**pyrD (Dihydroorotate dehydrogenase B (NAD(+)), catalytic subunit), Bacillus subtilis [P25996]**

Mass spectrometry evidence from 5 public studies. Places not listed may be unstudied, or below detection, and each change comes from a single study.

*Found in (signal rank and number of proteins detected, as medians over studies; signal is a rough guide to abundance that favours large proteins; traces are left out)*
cultured cells [rank 410 of 1500 (4 studies, 310 to 590)]
pellicle biofilm [rank 700 of 2500 (1 study)]

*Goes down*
transition phase vs late exponential phase, wild type — Bacillus subtilis 168 cells grown in LB — 2.2-fold (n=4)
20 h vs 8 h of biofilm growth — pellicle biofilm of Bacillus subtilis NCIB 3610 — 3.1-fold (n=3)
32 h vs 8 h of biofilm growth — pellicle biofilm of Bacillus subtilis NCIB 3610 — 5.1-fold (n=3)